**PA0545 – FAD-binding FR-type domain-containing protein, Pseudomonas aeruginosa [Q9I5Z1]**

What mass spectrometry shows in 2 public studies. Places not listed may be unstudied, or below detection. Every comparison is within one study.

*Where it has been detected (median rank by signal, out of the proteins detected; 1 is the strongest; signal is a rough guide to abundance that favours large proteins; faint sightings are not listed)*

cultured cells (Pseudomonas aeruginosa with Pseudomonas phage WCHPA-P1)  no. 970 of 3400 (1 study)

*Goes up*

Pseudomonas aeruginosa cultured in LB medium to early stationary phase; oxaborole-resistant mutant 5 vs wild type: quantified only in Mutant 5 (n=4)
Pseudomonas aeruginosa cultured in LB medium to early stationary phase; oxaborole-resistant mutant 7 vs wild type: quantified only in Mutant 7 (n=4)
Pseudomonas aeruginosa cultured in LB medium to early stationary phase; oxaborole-resistant mutant 10 vs wild type: quantified only in Mutant 10 (n=4)
Pseudomonas aeruginosa cultured in LB medium to early stationary phase; oxaborole-resistant mutant 11 vs wild type: quantified only in Mutant 11 (n=4)